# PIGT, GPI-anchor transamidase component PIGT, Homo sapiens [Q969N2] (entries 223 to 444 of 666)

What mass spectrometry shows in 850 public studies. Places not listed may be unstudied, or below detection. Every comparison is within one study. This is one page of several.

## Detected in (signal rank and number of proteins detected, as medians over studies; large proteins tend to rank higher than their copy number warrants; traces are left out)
  SNU-C5 cells (Homo sapiens with Escherichia coli) | rank 2900 of 9100 (1 study)
  cardiac microtissue | rank 1700 of 3300 (1 study)
  KM12SM cells | rank 2500 of 6700 (1 study)
  A549 cells | rank 2500 of 6900 (21 studies, middle half 2200 to 2900)
  MKL-1 cells (Homo sapiens with Merkel cell polyomavirus) | rank 1900 of 3900 (1 study)
  GSC456 glioblastoma stem cells | rank 2500 of 7000 (1 study)
  AML cells | rank 2300 of 5800 (4 studies, 1700 to 4100)
  KG-1 cells | rank 2400 of 6000 (1 study)
  glioblastoma stem cells | rank 1700 of 2900 (2 studies, 1300 to 2000)
  skull bone marrow | rank 2000 of 4300 (1 study)
  articular chondrocytes | rank 2600 of 7200 (1 study)
  A549-hACE2 cells (Homo sapiens with Severe acute respiratory syndrome coronavirus 2) | rank 2500 of 6700 (1 study)
  CuFi-5 cells | rank 1900 of 3700 (1 study)
  DKFZ-BT66 cells | rank 2300 of 5700 (1 study)
  LNCaP AI cells | rank 2500 of 6700 (1 study)
  OV81.2 cells | rank 2600 of 7200 (1 study)
  KM12C cells | rank 2500 of 6800 (1 study)
  A549-ACE2 cells (Homo sapiens with Severe acute respiratory syndrome coronavirus 2) | rank 2400 of 6000 (2 studies, 1800 to 3000)
  RKO cells | rank 2700 of 7300 (3 studies, 2300 to 3300)
  VCaP cells | rank 2500 of 6300 (2 studies, 2300 to 2600)
  enteroids | rank 2500 of 6300 (1 study)
  MM6 cells | rank 2400 of 5900 (1 study)
  craniopharyngioma | rank 1900 of 3600 (1 study)
  MDA-MB-231-LM2 cells | rank 2300 of 5600 (1 study)
  hTERT-BJ-5ta fibroblasts | rank 1500 of 2300 (1 study)
  occipital artery | rank 2000 of 4200 (1 study)
  KMS-34 cells | rank 2200 of 4700 (1 study)
  SKM-1 cells | rank 2400 of 6000 (1 study)
  glioblastoma cells | rank 2500 of 6400 (5 studies, 1000 to 3100)
  HPAC cells | rank 2500 of 6100 (1 study)
  jejunal enterocytes | rank 2500 of 6200 (1 study)
  MOLM-13 cells | rank 2400 of 5800 (3 studies, 1200 to 2900)
  adipocytes | rank 1900 of 3700 (2 studies, 1700 to 2100)
  SNU-C5 cells | rank 2800 of 8000 (1 study)
  aortic smooth muscle cells | rank 2300 of 5300 (1 study)
  SF188 cells | rank 1700 of 2800 (1 study)
  SET-2 cells | rank 2500 of 5900 (1 study)
  monocytes (Homo sapiens with Zika virus) | rank 1700 of 2800 (1 study)
  PC-3 cells | rank 2600 of 6600 (8 studies, middle half 1800 to 3000)
  brain microvascular endothelial cells | rank 2200 of 4900 (5 studies, 2000 to 2400)
  low-density neutrophils | rank 1800 of 3200 (1 study)
  22Rv1 cells | rank 2400 of 5600 (6 studies, 1300 to 3400)
  CD4+ CAR-T cells | rank 2300 of 5100 (1 study)
  KURAMOCHI cells | rank 2300 of 5100 (1 study)
  H460 cells | rank 2600 of 6500 (1 study)
  cancer-associated fibroblasts | rank 2600 of 6700 (2 studies, 1800 to 3400)
  BJ fibroblasts | rank 1600 of 2500 (1 study)
  UPMD2 cells | rank 1800 of 3200 (1 study)
  foreskin fibroblasts | rank 2000 of 3700 (2 studies, 1700 to 2200)
  diffuse intrinsic pontine glioma cells | rank 2000 of 3800 (1 study)
  cortical organoids | rank 2300 of 4900 (4 studies, 1300 to 2800)
  SH-SY5Y cells | rank 2800 of 7500 (11 studies, middle half 2700 to 3000)
  OE19 cells | rank 1800 of 3200 (1 study)
  pancreatic β-like cell spheroids | rank 1600 of 2400 (1 study)
  A375 cells | rank 2500 of 6000 (12 studies, middle half 2200 to 2700)
  HPNE cells | rank 2300 of 4900 (1 study)
  T24 cells | rank 2500 of 5700 (3 studies, 2100 to 3100)
  THP-1 macrophages | rank 2400 of 5200 (6 studies, 1800 to 3500)
  dermal fibroblasts | rank 2500 of 5700 (5 studies, 1700 to 3200)
  jejunal mucosa | rank 2600 of 6400 (1 study)
  OCI-AML2 cells | rank 2400 of 5200 (2 studies, 2100 to 2600)
  Huh1 cells | rank 2500 of 5900 (2 studies, 1700 to 3400)
  embryonic stem cells | rank 3000 of 8100 (4 studies, 2200 to 3300)
  pancreatic stellate cells | rank 2100 of 4200 (1 study)
  Ewing sarcoma cells | rank 2800 of 7300 (1 study)
  KM12L4a cells | rank 2500 of 5600 (1 study)
  SW480 cells | rank 2800 of 7400 (6 studies, 2700 to 3500)
  embryoid bodies | rank 2300 of 4700 (1 study)
  NB4 cells | rank 2300 of 4900 (2 studies)
  hCMEC/D3 cells | rank 2500 of 5500 (2 studies, 2300 to 2700)
  OVCAR-8 cells | rank 2600 of 6300 (2 studies, 2300 to 3000)
  BE(2)-C cells | rank 2900 of 7400 (1 study)
  synovial membrane | rank 2800 of 7000 (1 study)
  peripheral blood AML blasts | rank 2500 of 5500 (1 study)
  MM.1S cells | rank 2500 of 5600 (8 studies, middle half 2100 to 2700)
  PL-21 cells | rank 2500 of 5700 (1 study)
  skin tumor | rank 2700 of 6500 (1 study)
  LM2 cells | rank 2900 of 7400 (1 study)
  C-28/I2 cells | rank 2100 of 3800 (1 study)
  nasal epithelium ALI culture (Homo sapiens with Severe acute respiratory syndrome coronavirus 2) | rank 2200 of 4300 (1 study)
  ARPE-19 cells | rank 2800 of 6600 (2 studies, 2200 to 3300)
  HT-1080 cells | rank 2400 of 5000 (5 studies, 2000 to 2700)
  pheochromocytoma cells | rank 2100 of 3600 (1 study)
  metastatic pancreatic ductal adenocarcinoma tumor | rank 2900 of 7000 (1 study)
  UPMM2 cells | rank 1900 of 3000 (1 study)
  nasal epithelium ALI culture | rank 2200 of 4300 (1 study)
  SIG-M5 cells | rank 2600 of 5800 (1 study)
  JHOC-5 cells | rank 2800 of 6900 (2 studies, 2500 to 3200)
  PeTa cells | rank 2100 of 3700 (1 study)
  MDA-MB-231 cells | rank 2400 of 5000 (24 studies, middle half 2000 to 2800)
  testis | rank 2600 of 5700 (1 study)
  bronchial epithelial cells (Homo sapiens with Severe acute respiratory syndrome-related coronavirus) | rank 2600 of 5400 (1 study)
  dentate gyrus | rank 2400 of 4900 (1 study)
  DU145 cells | rank 2700 of 6200 (2 studies, 2400 to 3000)
  HepAD38 cells | rank 2300 of 4400 (1 study)
  HEK293 cells | rank 2800 of 6600 (36 studies, middle half 2300 to 3400)
  pancreatic cancer cells | rank 2800 of 6300 (3 studies, 2000 to 2800)
  iPSC-derived cortical neurons | rank 2600 of 5500 (2 studies, 1900 to 3300)
  HAP1 cells | rank 2900 of 7100 (10 studies, middle half 2800 to 3600)
  MDA-MB-415 cells | rank 2200 of 4000 (1 study)
  exocrine pancreas parenchyma | rank 2700 of 5900 (1 study)
  amniotic fluid cells | rank 1800 of 2700 (1 study)
  organotypic epidermis | rank 2900 of 6700 (1 study)
  brainstem organoids | rank 1900 of 3000 (1 study)
  CD4+CCR6+ T cells | rank 2500 of 5000 (1 study)
  telencephalic organoids | rank 2700 of 5900 (1 study)
  HGEK-16 gingival keratinocytes (Homo sapiens with Aggregatibacter actinomycetemcomitans) | rank 2000 of 3300 (1 study)
  melanoma | rank 3000 of 7300 (3 studies, 1200 to 3900)
  HGEK-16 gingival keratinocytes (Homo sapiens with Aggregatibacter aphrophilus) | rank 2000 of 3300 (1 study)
  prefrontal cortex | rank 3300 of 8500 (1 study)
  white matter | rank 2900 of 6900 (1 study)
  LNCaP cells | rank 2700 of 6000 (7 studies, 1100 to 3100)
  KGN cells | rank 2300 of 4100 (3 studies, 1900 to 2300)
  SeAx cells | rank 2100 of 3500 (1 study)
  HGEK-16 gingival keratinocytes (Homo sapiens with Aggregatibacter aphrophilus with Aggregatibacter actinomycetemcomitans) | rank 2100 of 3300 (1 study)
  UM-UC-3 cells | rank 2300 of 4100 (2 studies, 1200 to 3400)
  CD34+ bone marrow cells | rank 2300 of 4100 (1 study)
  HEL92.1.7 cells | rank 2700 of 5800 (1 study)
  neutrophils | rank 1900 of 2900 (3 studies, 1900 to 2400)
  SK-HEP-1 cells | rank 2200 of 3600 (1 study)
  iPSC-derived microglia | rank 2900 of 6700 (2 studies, 2400 to 3500)
  synovial fibroblasts | rank 2800 of 6000 (1 study)
  ovarian tumor | rank 3100 of 7300 (3 studies, 2500 to 3700)
  bronchial epithelial cells | rank 2700 of 5500 (1 study)
  KG-1a cells | rank 2800 of 6000 (1 study)
  endothelial colony forming cells | rank 3300 of 8300 (1 study)
  interventricular septum | rank 2700 of 5400 (1 study)
  NCI-H292 cells | rank 2800 of 6000 (1 study)
  CCRF-CEM cells | rank 2200 of 3600 (1 study)
  bronchial epithelial cells (Homo sapiens with Severe acute respiratory syndrome coronavirus 2) | rank 2700 of 5400 (1 study)
  ovarian carcinoma | rank 2400 of 4400 (1 study)
  SK-N-BE(2) cells | rank 3000 of 6600 (2 studies, 2700 to 3200)
  urinary bladder | rank 2500 of 4600 (1 study)
  low-grade serous ovarian cancer cells | rank 2200 of 3400 (1 study)
  HEK293T cells | rank 2800 of 5800 (33 studies, middle half 2200 to 3600)
  iPSC-derived myoblasts | rank 2800 of 5700 (1 study)
  Ramos cells | rank 3100 of 6700 (2 studies, 2500 to 3600)
  thoracic aorta | rank 3100 of 6800 (1 study)
  MV4-11 cells | rank 3000 of 6300 (6 studies, 2100 to 3300)
  SK-OV-3 cells | rank 2600 of 4900 (2 studies, 2000 to 3300)
  HEK293 Flp-In cells | rank 3500 of 8400 (1 study)
  HCCLM3 cells | rank 2900 of 5800 (1 study)
  GP2d cells | rank 3000 of 6200 (1 study)
  SKOV3-IP1 cells | rank 3000 of 6300 (1 study)
  THP-1 cells (Homo sapiens with Semliki Forest virus) | rank 2700 of 4900 (1 study)
  Capan-2 cells | rank 2600 of 4900 (1 study)
  EOL-1 cells | rank 2900 of 5900 (1 study)
  colon organoids | rank 2800 of 5400 (2 studies, 2100 to 3400)
  SK-N-BE(2) cells (Homo sapiens with Human alphaherpesvirus 3) | rank 2800 of 5600 (1 study)
  WaGa cells (Homo sapiens with Merkel cell polyomavirus) | rank 2400 of 4200 (1 study)
  skin fibroblasts | rank 2500 of 4400 (3 studies, 2200 to 4400)
  endometrium | rank 2400 of 4000 (1 study)
  placental villi (Homo sapiens with Zika virus) | rank 2200 of 3200 (1 study)
  lung | rank 3600 of 8800 (3 studies, 2800 to 3700)
  KM12 cells | rank 3100 of 6700 (1 study)
  low-grade serous ovarian carcinoma cell lines | rank 2800 of 5500 (1 study)
  left ventricle | rank 3100 of 6700 (2 studies, 2600 to 3600)
  cerebral organoids | rank 3200 of 6800 (5 studies, 1600 to 3800)
  HEK293A cells | rank 2500 of 4400 (1 study)
  bone marrow mesenchymal stromal cells | rank 2700 of 4800 (2 studies, 2600 to 2700)
  trophectoderm-like cells | rank 3600 of 8600 (1 study)
  UT-7 cells | rank 2900 of 5900 (1 study)
  NCI-H1650 cells | rank 2200 of 3300 (1 study)
  OVSAHO cells | rank 2700 of 5000 (1 study)
  THP-1 macrophages (Homo sapiens with Vaccinia virus) | rank 3300 of 7200 (1 study)
  HGEK-16 gingival keratinocytes | rank 2100 of 3100 (1 study)
  monocyte-derived macrophages | rank 2900 of 5800 (5 studies, 2300 to 3800)
  T cells | rank 2800 of 5300 (2 studies, 2400 to 3200)
  PSN1 cells | rank 3700 of 8900 (1 study)
  A549-ACE2 cells | rank 2900 of 5700 (3 studies, 1700 to 3400)
  microglia | rank 3300 of 7200 (1 study)
  1BR3-hTERT cells | rank 3300 of 7400 (1 study)
  AsPC-1 cells | rank 3200 of 6700 (1 study)
  glioblastoma primary cells | rank 2200 of 3200 (1 study)
  endothelial cells | rank 2600 of 4300 (1 study)
  Ewing sarcoma xenograft tumors (Homo sapiens with Mus musculus) | rank 2900 of 5600 (1 study)
  DLD-1 cells | rank 3700 of 8900 (3 studies, 3000 to 4600)
  peripheral blood mononuclear cells | rank 3000 of 5900 (3 studies, 2700 to 3400)
  skin organoid epidermis | rank 3300 of 7100 (1 study)
  umbilical vein endothelial cells | rank 3000 of 5900 (3 studies, 3000 to 3100)
  blood | rank 2300 of 3400 (1 study)
  liver metastasis | rank 3300 of 7000 (1 study)
  Panc-1 cells | rank 3400 of 7200 (4 studies, 2000 to 4000)
  HCT116 cells | rank 3200 of 6700 (17 studies, middle half 2900 to 3700)
  pancreatic stroma | rank 2900 of 5300 (1 study)
  SCC61 cells | rank 2300 of 3300 (1 study)
  Expi293F cells | rank 2300 of 3400 (1 study)
  iPSC-derived midbrain progenitor cells | rank 3200 of 6700 (1 study)
  kidney cortex | rank 3100 of 6200 (1 study)
  HFFF-TERT fibroblasts (Homo sapiens with Vaccinia virus) | rank 3300 of 6900 (2 studies, 3300 to 3400)
  aortic valve | rank 2500 of 3800 (1 study)
  MIA PaCa-2 cells | rank 3100 of 6100 (8 studies, middle half 2900 to 3300)
  cerebral cortex | rank 3000 of 5500 (4 studies, 2300 to 3600)
  iPSC-derived macrophages | rank 3800 of 9100 (1 study)
  NALM-6 cells | rank 3600 of 8100 (1 study)
  T-REx-293 cells | rank 3400 of 7100 (2 studies, 2900 to 3900)
  cardiac fibroblasts | rank 2500 of 3900 (1 study)
  kidney tubulointerstitium | rank 3300 of 6800 (1 study)
  iPSC-derived neuronal cells | rank 3500 of 7600 (1 study)
  A549 cells (Homo sapiens with Severe acute respiratory syndrome coronavirus 2) | rank 2700 of 4500 (3 studies, 1600 to 3000)
  A549-ACE2 cells (Homo sapiens with Severe acute respiratory syndrome-related coronavirus) | rank 3100 of 5700 (1 study)
  cholangiocytes | rank 3500 of 7500 (1 study)
  MelJuSo cells | rank 2900 of 5000 (2 studies, 2100 to 3700)
  brain | rank 2800 of 4700 (3 studies, 1700 to 3500)
  myocardium | rank 3200 of 6000 (1 study)
  anterior lens capsule | rank 3000 of 5500 (1 study)
  induced hepatocytes | rank 3100 of 5900 (1 study)
  ovarian clear cell carcinoma cells | rank 3200 of 6100 (1 study)
  honeycomb cyst airway | rank 2400 of 3500 (1 study)
  hepatocytes | rank 2900 of 5100 (1 study)
  keratinocytes | rank 2600 of 4000 (3 studies, 1900 to 2800)
  colon mucosa | rank 2800 of 4600 (2 studies, 2600 to 3000)
  colorectal tumor | rank 3700 of 8000 (2 studies, 3100 to 4300)
  germinal vesicle oocytes | rank 3200 of 6000 (1 study)
  ERα-CALUX cells | rank 2800 of 4700 (1 study)
  trophoblast stem cells | rank 3000 of 5200 (2 studies)
  colon goblet cells | rank 3400 of 6800 (1 study)
  differentiated neural progenitor cells | rank 3200 of 5900 (1 study)
  sperm | rank 2900 of 5000 (3 studies, 2600 to 3300)
  skeletal muscle | rank 2800 of 4700 (3 studies, 330 to 2800)
  breast tumor | rank 2800 of 4600 (3 studies, 2100 to 3100)
  OCI-AML3 cells | rank 2700 of 4300 (3 studies, 1900 to 2800)